**MPZL2 (Myelin protein zero-like protein 2) in Homo sapiens [O60487]**

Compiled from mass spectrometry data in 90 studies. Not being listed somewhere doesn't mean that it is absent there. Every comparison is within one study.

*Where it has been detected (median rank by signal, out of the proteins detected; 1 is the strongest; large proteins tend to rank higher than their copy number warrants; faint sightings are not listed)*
RERF-LC-KJ cells; #920 of 3300 (1 study)
SW480 cells; #1500 of 6900 (5 studies, 450 to 4700)
lung microvascular endothelial cells; #1500 of 4600 (1 study)
MCF10A cells; #2200 of 7200 (5 studies, 1300 to 4200)
prostate cancer organoids; #2300 of 7100 (1 study)
skin organoid epidermis; #2500 of 7100 (1 study)
NCI-H292 cells; #2300 of 6000 (1 study)
keratinocytes; #2400 of 4900 (1 study)
CaOV3 cells; #2600 of 5000 (1 study)
temporal artery; #2400 of 4200 (1 study)
coronary artery endothelial cells; #2100 of 3100 (1 study)
jejunal enteroids; #3200 of 6700 (1 study)
craniopharyngioma; #2800 of 5300 (1 study)
bronchial epithelial cells; #2900 of 5500 (1 study)
pancreatic duct-like organoids; #2600 of 4200 (1 study)
urothelial tumoroids; #2500 of 3800 (1 study)
urothelial tumor cells; #2500 of 3700 (1 study)
HepG2 cells; #3600 of 7200 (5 studies, 3000 to 5400)
prostate cancer cells; #4000 of 8400 (2 studies, 1700 to 6400)
Huh7 cells; #4200 of 9000 (4 studies, 3200 to 6600)
NCI-H1568 cells; #3800 of 7200 (1 study)
bronchial epithelial cells (Homo sapiens with Severe acute respiratory syndrome-related coronavirus); #3300 of 5400 (1 study)
bronchial epithelial cells (Homo sapiens with Severe acute respiratory syndrome coronavirus 2); #3300 of 5400 (1 study)
N/TERT-1 keratinocytes; #3800 of 6900 (1 study)
brain microvascular endothelial cells; #3700 of 6500 (2 studies, 2000 to 5400)
H441 cells; #4000 of 7600 (3 studies, 1900 to 5200)
colon organoids; #4000 of 7400 (1 study)
urinary bladder; #3100 of 4600 (1 study)
HaCaT cells; #4100 of 7500 (4 studies, 800 to 5800)
HT-29 cells; #4600 of 9400 (2 studies, 4400 to 4800)
OECM-1 cells; #3900 of 6700 (1 study)
aortic endothelial cells; #3700 of 6100 (2 studies, 2400 to 5100)
HUVEC; #4500 of 8900 (2 studies, 3500 to 5400)
urothelial cells; #4300 of 7500 (1 study)
endothelial colony forming cells; #4500 of 8300 (1 study)
urothelial cells (Homo sapiens with BK polyomavirus); #4300 of 7500 (1 study)
esophagus; #3900 of 5900 (2 studies, 3800 to 4000)
CD4+ T cells; #4400 of 7700 (1 study)
intestinal organoid monolayers (Homo sapiens with microbial community); #4100 of 6300 (1 study)
HPAC cells; #4000 of 6100 (1 study)
skin; #3700 of 5400 (1 study)
placenta barrier model; #4300 of 7000 (1 study)
head and neck squamous cell carcinoma tumor; #4900 of 9200 (1 study)
brain endothelial cells; #4800 of 8500 (1 study)
Huh7 cells (Homo sapiens with MERS coronavirus); #4500 of 6900 (1 study)
colorectal cancer organoids; #4300 of 6400 (1 study)
HaCaT cells (Homo sapiens with Human alphaherpesvirus 1); #4400 of 6600 (1 study)
Huh7 cells (Homo sapiens with SARS coronavirus); #4400 of 6500 (1 study)
A431 cells; #5000 of 8000 (2 studies, 4700 to 5300)
SU.86.86 cells; #5000 of 7900 (1 study)
pancreatic tumor; #5000 of 7600 (1 study)
blood outgrowth endothelial cells; #5300 of 8300 (1 study)
LNCaP cells; #5600 of 8800 (1 study)
gastric cancer cell lines; #5200 of 7500 (1 study)
liver endothelial cells; #5800 of 8400 (1 study)
HEK293 Flp-In cells; #5900 of 8400 (1 study)

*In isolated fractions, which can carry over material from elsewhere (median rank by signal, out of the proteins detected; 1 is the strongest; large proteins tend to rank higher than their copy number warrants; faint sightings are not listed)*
N/TERT keratinocytes, cell surface; #100 of 2800 (1 study)
BxPC-3 cells, extracellular vesicles (Homo sapiens with Rattus norvegicus); #280 of 960 (1 study)
MCF10A cells, extracellular vesicles; #540 of 2100 (1 study)
amniotic fluid, extracellular vesicles; #1000 of 3400 (1 study)

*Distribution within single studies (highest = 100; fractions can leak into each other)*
upper aerodigestive tract cancer cell lines 100, pancreas cancer cell lines 70, prostate cancer cell lines 64, liver cancer cell lines 60, down to pleura cancer cell lines 15
SUM149PT cells 100, BT-20 cells 90, MDA-MB-157 cells 75, HCC1143 cells 72, down to CAL-51 cells 41
Hep3B cells 100, HepG2 cells 100, Huh7 cells 87, HuH-6 cells 76, down to HuH-1 cells 8
Hep3B cells 100, HepG2 cells 100, Huh7 cells 87, Huh-6 cells 76, down to HuH-1 cells 8
NCI-H1437 cells culture medium 100, NCI-H1975 cells culture medium 38

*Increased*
differentiated cells vs stem cells, in differentiated epithelial cells of human colon organoids grown in vitro vs stem cells of human colon organoids grown in vitro: 1.7-fold (n=3)
toxic epidermal necrolysis vs healthy skin, in pan-cytokeratin-positive keratinocytes laser-microdissected from FFPE skin biopsies of people: quantified only in TEN (n=5)
auxin-induced UPF1 depletion (18 h) vs DMSO, in human HCT116 cells with auxin-inducible degron-tagged UPF1: 1.6-fold (n=5)
auxin-induced UPF1 depletion (24 h) vs DMSO, in human HCT116 cells with auxin-inducible degron-tagged UPF1: 1.8-fold (n=4)
PHD2 and GSTP1 double knockout vs control, in human HT29 colorectal cancer cells: 1.7-fold (n=3)
10 mM FAC vs untreated, in human Huh7 hepatoma cells: 2-fold (n=4)
10 mM FAC with copper vs untreated, in human Huh7 hepatoma cells: 1.5-fold (n=4)
day 17 of differentiation vs day 0, in human induced pluripotent stem cells differentiated into keratinocytes in culture: quantified only in Day 17 (n=5)
day 9 of differentiation vs day 0 iPSCs, in human Ff-I01 iPSCs differentiated into hepatocyte-like cells in 2D culture: 2.2-fold (n=3)
day 11 of differentiation vs day 0 iPSCs, in human Ff-I01 iPSCs differentiated into hepatocyte-like cells in 2D culture: 9.2-fold (n=3)
day 13 of differentiation vs day 0 iPSCs, in human Ff-I01 iPSCs differentiated into hepatocyte-like cells in 2D culture: 12-fold (n=3)
day 17 of differentiation vs day 0 iPSCs, in human Ff-I01 iPSCs differentiated into hepatocyte-like cells in 2D culture: 31-fold (n=2)
day 21 of differentiation vs day 0 iPSCs, in human Ff-I01 iPSCs differentiated into hepatocyte-like cells in 2D culture: 18-fold (n=3)
hypoxia vs normoxia, both at pH 7.4, in human SW1222 colorectal cancer cells: 1.9-fold (n=3)
hypoxia vs normoxia, both at pH 6.4, in human SW1222 colorectal cancer cells: 2.7-fold (n=3)
acidic pH 6.4 vs pH 7.4, both in hypoxia, in human SW1222 colorectal cancer cells: 1.8-fold (n=3)
SW620 vs SW480 cells, in human SW620 colorectal adenocarcinoma cells vs human SW480 colorectal adenocarcinoma cells: 1.3-fold (n=3)

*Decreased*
22Rv1 prostate cancer cells vs benign RWPE-1 cells, both in MEM, in human 22Rv1 prostate cancer cells vs human RWPE-1 benign prostate epithelial cells: 3.3-fold (n=3)
SARS-CoV-2 infection (24 h) vs mock, in human Calu-3 cells: 1.3-fold (n=3)
invasive carcinoma vs FOXJ1-negative epithelium, in laser-microdissected epithelial cells from human fallopian tube lesions and high-grade serous carcinoma: 1.7-fold (n=6)
gefitinib-resistant HCC827/GR vs parental HCC827, in human HCC827 lung adenocarcinoma cells: 3-fold (n=3)
indisulam (24 h) vs DMSO, in human HCT116 cells: 1.9-fold (n=6)
MERS-CoV infection (24 h) vs mock, in human Huh7 hepatoma cells: 1.5-fold (n=3)
LNCaP prostate cancer cells vs benign RWPE-1 cells, both in MEM, in human LNCaP prostate cancer cells vs human RWPE-1 benign prostate epithelial cells: 2.6-fold (n=3)
compound T (48 h) vs DMSO, in human LNCaP cells: 1.5-fold (n=3)
large cell neuroendocrine carcinoma vs adenocarcinoma, in early-stage non-small cell lung cancer tumours: 1.6-fold (n=10)
PC3 prostate cancer cells vs benign RWPE-1 cells, both in MEM, in human PC3 prostate cancer cells vs human RWPE-1 benign prostate epithelial cells: 2.2-fold (n=3)
KSFM vs MEM culture medium in RWPE-1 cells, in human RWPE-1 benign prostate epithelial cells: 2.1-fold (n=3)

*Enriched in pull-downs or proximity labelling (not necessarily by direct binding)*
biotinylated glycoproteins vs non-biotinylated background, TECPR2 mutant cells, in cell surface of human 293T cells: quantified only in MUT surface (n=4)
GFP-TSPN6 pull-down vs GFP alone, in anti-GFP pull-downs from human MCF-7 cells overexpressing GFP-tagged proteins vs anti-GFP pull-downs from human MCF-7 cells overexpressing GFP: quantified only in GFP-TSPN6 (n=4)
basolateral biotinylated pull-down vs non-biotinylated background, in NeutrAvidin pull-downs from polarized human T84 cell monolayers on transwell inserts: 4.5-fold (n=4)

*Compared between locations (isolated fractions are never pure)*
HepG2 cells vs PH5CH hepatocytes, in Homo sapiens: quantified only in HepG2 (n=3)
KURAMOCHI vs CAOV3 cells, in Homo sapiens: quantified only in CAOV3 (n=6)
small extracellular vesicles vs cell lysate, in human SW620 colorectal cancer cells: quantified only in SW620 sEV (n=3)
large extracellular vesicles vs cell lysate, in human SW620 colorectal cancer cells: quantified only in SW620 lEV (n=3)

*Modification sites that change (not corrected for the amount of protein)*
S208 phosphorylation (O60487): 10% serum (10 min) vs untreated, in human DLD-1 cells: 2.7-fold lower (n=4)